Title: Drosophila melanogaster RanBPM (Ran-binding proteins 9/10 homolog) [Q4Z8K6]

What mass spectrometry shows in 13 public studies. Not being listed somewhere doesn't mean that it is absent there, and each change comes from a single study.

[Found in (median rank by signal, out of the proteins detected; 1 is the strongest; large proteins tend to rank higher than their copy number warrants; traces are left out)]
- S2R+ cells [rank 800 of 4200 (1 study)]
- preblastoderm embryo extract [rank 820 of 2500 (1 study)]
- midgut [rank 1500 of 2400 (1 study)]
- head [rank 2500 of 5300 (3 studies, 2200 to 2500)]
- testis [rank 2800 of 5700 (1 study)]
- larva [rank 3400 of 5100 (2 studies, 3300 to 3500)]
- prepupa [rank 4000 of 6900 (1 study)]

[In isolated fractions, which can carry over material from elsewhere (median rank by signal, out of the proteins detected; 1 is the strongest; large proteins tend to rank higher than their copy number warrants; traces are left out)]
- ovarian somatic cells, chromatin [rank 100 of 690 (1 study)]

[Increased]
- P. entomophila infection (6 h) vs uninfected — dissected guts of adult male Drosophila melanogaster — 1.7x (n=5)
- P. entomophila infection (16 h) vs uninfected — dissected guts of adult male Drosophila melanogaster — 1.8x (n=5)
- P. entomophila infection (16 h) vs uninfected — dissected guts of adult female Drosophila melanogaster — 2.2x (n=5)

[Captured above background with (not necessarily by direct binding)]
- HA-LUBEL 1-872 pull-down vs LacZ control — anti-HA pull-downs from body-wall carcass of third-instar Drosophila melanogaster larvae expressing the transgene in muscle (Mef2-GAL4) — 8.1x (n=2)
- hangover-FLAG anti-FLAG IP vs untagged control anti-FLAG IP — nuclear extracts of Drosophila S2 cells — quantified only in hangover-FLAG IP (n=3)
- hangover-GFP anti-GFP IP vs untagged control anti-GFP IP — nuclear extracts of Drosophila S2 cells — quantified only in hangover-GFP IP (n=3)